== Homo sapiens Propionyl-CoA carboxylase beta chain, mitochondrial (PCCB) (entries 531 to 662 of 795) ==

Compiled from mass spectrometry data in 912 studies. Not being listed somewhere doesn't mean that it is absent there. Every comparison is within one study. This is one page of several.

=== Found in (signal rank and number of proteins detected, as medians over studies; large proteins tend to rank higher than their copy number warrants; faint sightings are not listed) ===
- fibroblasts (Homo sapiens with human cytomegalovirus)  no. 4000 of 6600 (1 study)
- KM12L4a cells  no. 3700 of 5600 (1 study)
- OV81.2 cells  no. 4200 of 7200 (1 study)
- MD55A3 cells  no. 4400 of 7700 (1 study)
- HFFF-TERT fibroblasts (Homo sapiens with Human betaherpesvirus 5)  no. 4200 of 7000 (2 studies, 3900 to 4600)
- MDA-MB-231 cells  no. 4700 of 8500 (6 studies, 2700 to 6400)
- RKO cells  no. 4300 of 7300 (1 study)
- GAMG cells  no. 4100 of 6600 (1 study)
- LM3 cells  no. 3700 of 5300 (1 study)
- MelJuSo cells  no. 4300 of 6700 (1 study)
- DU145 cells  no. 4100 of 6000 (1 study)
- DAOY cells  no. 4500 of 7000 (1 study)
- hTERT RPE-1 cells  no. 4800 of 7800 (2 studies, 4200 to 5400)
- SEM cells  no. 5000 of 8100 (1 study)
- Ewing sarcoma cells  no. 5000 of 7300 (1 study)

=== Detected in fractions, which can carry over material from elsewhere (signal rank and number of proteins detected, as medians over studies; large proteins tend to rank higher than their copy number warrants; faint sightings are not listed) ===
- liver, mitochondria  no. 17 of 480 (1 study)
- EBV B lymphoblastoid cells, cell surface  no. 54 of 2700 (1 study)
- ARH-77 cells, cell surface  no. 59 of 2500 (1 study)
- SH-SY5Y cells, cell surface  no. 57 of 2300 (1 study)
- plasma cells, cell surface  no. 71 of 3500 (1 study)
- BEL-1 cells, cell surface  no. 64 of 2300 (1 study)
- RPMI 8226 cells, cell surface  no. 82 of 2900 (2 studies, 81 to 84)
- angular gyrus, sarkosyl-insoluble fraction  no. 160 of 7500 (1 study)
- SEM cells, cell surface  no. 96 of 2400 (1 study)
- myeloma plasma cells, cell surface  no. 91 of 2000 (1 study)
- KOPN-8 cells, cell surface  no. 140 of 2100 (1 study)
- Brodmann area 39 cortex, sarkosyl-insoluble fraction  no. 100 of 1200 (1 study)
- cerebral organoids, extracellular vesicles  no. 120 of 1300 (1 study)
- CD138+ myeloma plasma cells, cell surface  no. 79 of 510 (1 study)
- MM.1S cells, cell surface  no. 220 of 2900 (1 study)
- liver, RIPA-insoluble fraction  no. 170 of 1600 (1 study)
- kidney tubulointerstitium, cellular fraction  no. 200 of 2000 (1 study)
- glomerulus, cellular fraction  no. 240 of 2300 (1 study)
- MCF-12F cells, mitochondria  no. 240 of 2100 (1 study)
- RS4;11 cells, cell surface  no. 150 of 570 (1 study)
- liver, low-speed pellet  no. 410 of 3600 (1 study)
- substantia nigra, synaptosomes  no. 240 of 1100 (1 study)
- HF-TERT fibroblasts, cell surface (Homo sapiens with human cytomegalovirus)  no. 310 of 1700 (1 study)
- blood serum, depleted of abundant proteins  no. 260 of 1200 (1 study)
- spinal cord, synaptoneurosomes  no. 640 of 5500 (1 study)
- retinal pigment epithelium, mitochondria-enriched fraction  no. 560 of 4100 (1 study)
- U2OS cells, mitochondria  no. 430 of 2100 (1 study)
- cerebral cortex, synaptoneurosomes  no. 690 of 5400 (1 study)
- T47D cells, mitochondria  no. 450 of 2100 (1 study)
- kidney tubulointerstitium, extracellular matrix-enriched fraction  no. 390 of 1500 (1 study)
- retina, lysis buffer extract  no. 700 of 4400 (1 study)
- angular gyrus, Sarkosyl-soluble fraction  no. 730 of 4000 (1 study)
- HFFF-TERT fibroblasts, cell surface  no. 500 of 1900 (2 studies, 320 to 680)
- LNCaP cells, extracellular vesicles  no. 720 of 3800 (1 study)
- induced pluripotent stem cells, mitochondria-enriched membranes  no. 670 of 3300 (1 study)
- MDA-MB-231 cells, mitochondria  no. 540 of 2100 (1 study)
- SH-SY5Y cells, mitochondria  no. 670 of 3000 (1 study)
- frontal cortex, sarkosyl-insoluble fraction  no. 570 of 2100 (1 study)
- brain, sarkosyl-insoluble fraction  no. 670 of 2500 (1 study)
- liver, microsomes  no. 840 of 3800 (1 study)
- iPSC-derived astrocytes, extracellular vesicles  no. 720 of 2700 (1 study)
- liver, RIPA-soluble fraction  no. 670 of 2200 (1 study)
- brain white matter, myelin  no. 980 of 4600 (1 study)
- HEK293T cells, mitochondria  no. 790 of 2800 (2 studies, 770 to 810)
- U2OS cells, mitochondrial membranes  no. 970 of 3600 (1 study)
- U2OS cells, mitochondria-enriched membranes  no. 1000 of 3900 (1 study)
- retina, RIPA buffer extract  no. 1100 of 4600 (1 study)
- kidney organoids, cellular fraction  no. 1100 of 4100 (1 study)
- HEK293 cells, mitochondria  no. 1000 of 3400 (3 studies, 440 to 1500)
- PC-3 cells, membranes  no. 1200 of 4600 (1 study)
- hippocampus, lysis buffer extract  no. 1300 of 4300 (1 study)
- engineered vascular tissue, soluble extract  no. 2200 of 8100 (1 study)

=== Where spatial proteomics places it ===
- mitochondrion  U2OS cells, MRC-5 cells, fibroblasts, HFFF2 cells, liver, HEK293 cells, THP-1 cells, iNeurons, iPSC-CMs, A549 cells

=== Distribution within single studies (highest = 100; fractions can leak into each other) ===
- biliary tract cancer cell lines 100, soft tissue cancer cell lines 68, endometrium cancer cell lines 62, pleura cancer cell lines 62, down to haematopoietic and lymphoid cancer cell lines 36
- SK-BR-3 cells 100, HCC1187 cells 56, HCC1569 cells 54, LCC2 cells 52, down to HCC70 cells 28
- HCC1419 cells 100, T47D cells 97, MDA-MB-157 cells 72, MCF7 cells 50, down to SUM149PT cells 29
- hepatocytes 100, Kupffer cells 10, liver sinusoidal endothelial cells 1, hepatic stellate cells 1
- induced pluripotent stem cells 100, HT-29 cells 81, RKO cells 31
- embryoid bodies 100, embryonic stem cells 84, foreskin fibroblasts 58
- MM1 cells 100, ME-1 cells 99, Mono-Mac-6 cells 69, SET-2 cells 68, down to PLB-985 cells 5
- SH-4 cells 100, A375 cells 86, RPMI-7951 cells 62, SK-MEL-1 cells 53, down to G-361 cells 33
- LC4-1 cells 100, COG-LL-355h cells 78, NALM-16 cells 76, TALL-104 cells 74, down to COG-LL-394h cells 18
- KYSE-270 cells 100, TT cells 73, SU.86.86 cells 57, COR-L24 cells 20
- HepG2 cells 100, PLC/PRF/5 cells 66, SNU-387 cells 41, Hep3B cells 41, down to HLE cells 7
- A431 cells 100, K562 cells 89, MCF7 cells 81, NCI-H1975 cells 79, down to SK-MEL-147 cells 34
- MIA PaCa-2 cells 100, AsPC-1 cells 89, PANC-1 cells 82, SW1990 cells 70, down to Panc 10.05 cells 34
- LNCaP cells 100, HepG2 cells 39, Jurkat cells 23, A549 cells 14, down to RKO cells 3
- HepG2 cells 100, PLC/PRF/5 cells 66, Hep3B cells 41, SNU-387 cells 41, down to HLE cells 7
- OVSAHO cells 100, KURAMOCHI cells 44, IGROV1 cells 30, A2780 cells 28, down to JHOC-5 cells 15
- NOMO-1 cells 100, MOLM-16 cells 41, K562 cells 26
- MCF10A cells 100, BT-549 cells 9, MDA-MB-231 cells 3

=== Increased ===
- 6 Gy irradiation (48 h) vs untreated, in PBRM1 knockout cells, in human 1BR3-hTERT immortalized fibroblasts: 1.7× (n=2)
- adipogenic differentiation (14 days) vs undifferentiated, in human bone marrow-derived mesenchymal stromal cells expanded in culture: 4.9× (n=5)
- TWS119 (7 µmol/L) vs DMSO, in chronically stimulated human primary CD8+ T cells expanded in culture: 1.6× (n=3)
- conversion into adipocyte-like cells vs non-converted fibroblasts, in normal human dermal fibroblasts cultured in vitro: 18× (n=6)
- 14 days of differentiation (PBS) vs undifferentiated, in human neural stem cells differentiated in culture for 14 days vs human neural stem cells in culture: 1.7× (n=3)
- 30 days of differentiation vs undifferentiated stem cells, in human neocortex-derived neuroepithelial stem cell cultures: 3× (n=3)
- 60 days of differentiation vs undifferentiated stem cells, in human neocortex-derived neuroepithelial stem cell cultures: 4.2× (n=3)
- 90 days of differentiation vs undifferentiated stem cells, in human neocortex-derived neuroepithelial stem cell cultures: 3.5× (n=3)
- 120 days of differentiation vs undifferentiated stem cells, in human neocortex-derived neuroepithelial stem cell cultures: 4.9× (n=2)
- rosiglitazone vs solvent control, in adipocytes differentiated in culture from stromal vascular fraction cells of human subcutaneous adipose tissue: 6.9× (n=7)
- 3D bioreactor vs 2D plate culture, exomeres, in conditioned medium of human DiFi colorectal cancer cells: 11× (n=3)
- doxycycline-induced EWSR1-FLI1 knockdown vs untreated, in human EW-1 Ewing sarcoma cells with doxycycline-inducible EWSR1-FLI1 shRNA: 2.2× (n=3)
- doxycycline-induced EWSR1-FLI1 knockdown vs untreated, in human EW-7 Ewing sarcoma cells with doxycycline-inducible EWSR1-FLI1 shRNA: 2× (n=3)
- gefitinib-resistant HCC827/GR vs parental HCC827, in human HCC827 lung adenocarcinoma cells: 2.6× (n=3)
- narciclasine (24 h) vs DMSO, in human HMC3 microglial cells: 1.6× (n=3)
- Torin2 (24 h) vs DMSO, in human HMC3 microglial cells: 1.5× (n=3)
- Inflachromene (5 days) vs untreated, in proliferative early-passage human IMR90 lung fibroblasts: 1.5× (n=3)
- serum starvation (0.01% FBS, 1 day) vs complete medium, in proliferative early-passage human IMR90 lung fibroblasts: 1.9× (n=3)
- induced hepatocytes vs iPSCs, both control, in induced hepatocytes differentiated from human iPSCs in culture vs human induced pluripotent stem cells: 2.7× (n=5)
- day 8 vs day 0 of neuronal differentiation, in H9 human embryonic stem cells differentiating into induced neurons by NGN2 induction: 1.3× (n=2)
- day 10 vs day 0 of neuronal differentiation, in H9 human embryonic stem cells differentiating into induced neurons by NGN2 induction: 1.4× (n=2)
- day 12 vs day 0 of neuronal differentiation, in H9 human embryonic stem cells differentiating into induced neurons by NGN2 induction: 1.3× (n=2)
- 9 days of differentiation vs undifferentiated iPSCs, in human iPSC-derived NGN2-induced glial-free excitatory neurons (igNeurons) differentiated from iPSCs: 1.5× (n=3)
- day 40 neurons vs undifferentiated iPSCs, in human iPSC-derived NGN2-induced glial-free excitatory neurons (igNeurons) differentiated from iPSCs: 2.3× (n=3)
- day 7 of neuronal induction vs undifferentiated iPSCs, in human iPSC-derived cells carrying doxycycline-inducible NGN2, cultured feeder-free: 2.5× (n=3)
- day 14 of neuronal induction vs undifferentiated iPSCs, in human iPSC-derived cells carrying doxycycline-inducible NGN2, cultured feeder-free: 2.6× (n=3)
- iPSC 201B7 vs parental dermal fibroblasts, in human induced pluripotent stem cells 201B7 vs human dermal fibroblasts HDF1388 in culture: 2.5× (n=3)
- day 60 vs day 5 of maturation, wild type, in human iPSC-derived cardiomyocytes: 2.8× (n=3)
- day 60 vs day 5 of maturation, cTnC D65A mutant, in human iPSC-derived cardiomyocytes: 2.1× (n=3)
- day 7 of neuronal differentiation vs undifferentiated iPSCs, in human KOLF2.1J iPSCs differentiated into neurons in culture: 1.9× (n=5)
- day 10 of neuronal differentiation vs undifferentiated iPSCs, in human KOLF2.1J iPSCs differentiated into neurons in culture: 1.8× (n=5)
- day 14 of neuronal differentiation vs undifferentiated iPSCs, in human KOLF2.1J iPSCs differentiated into neurons in culture: 1.7× (n=5)
- day 21 of neuronal differentiation vs undifferentiated iPSCs, in human KOLF2.1J iPSCs differentiated into neurons in culture: 1.6× (n=5)
- day 5 vs day 0 of doxycycline-induced NGN3 differentiation, in human NGN3-inducible iPSC-derived neurons (NGN3m line) differentiated in culture: 1.6× (n=3)
- day 5 vs day 3 of doxycycline-induced NGN3 differentiation, in human NGN3-inducible iPSC-derived neurons (NGN3m line) differentiated in culture: 1.8× (n=3)
- day 13 of differentiation vs day 0 iPSCs, in human Ff-I01 iPSCs differentiated into hepatocyte-like cells in 2D culture: 1.9× (n=3)
- day 17 of differentiation vs day 0 iPSCs, in human Ff-I01 iPSCs differentiated into hepatocyte-like cells in 2D culture: 2.2× (n=2)
- apical-out suspension culture vs Matrigel culture, both in differentiation medium for 6 days, in human jejunal enteroids derived from adult stem cells: 1.5× (n=4)
- hypoxia (1% O2, 48 h) vs normoxia at day 20, in iPSC-derived kidney organoids at day 20 of differentiation: 1.8× (n=4)
- differentiation day 1 (24 h) vs proliferating myoblasts (day -1), in immortalized human KM155C25 skeletal muscle satellite cells: 1.4× (n=3)
- differentiation day 2 (48 h) vs proliferating myoblasts (day -1), in immortalized human KM155C25 skeletal muscle satellite cells: 1.6× (n=3)
- differentiation day 3 (72 h) vs proliferating myoblasts (day -1), in immortalized human KM155C25 skeletal muscle satellite cells: 1.7× (n=3)
- differentiation day 4 (96 h) vs proliferating myoblasts (day -1), in immortalized human KM155C25 skeletal muscle satellite cells: 1.9× (n=3)
- apalutamide-resistant vs parental, in human LNCaP prostate cancer cells grown as 3D organoids in matrix: 2× (n=4)
- 10 nM R1881 vs ethanol vehicle, in human LNCaP cells grown in charcoal-stripped serum medium: 1.5× (n=3)
- compound T (48 h) vs DMSO, in human LNCaP cells: 2.4× (n=3)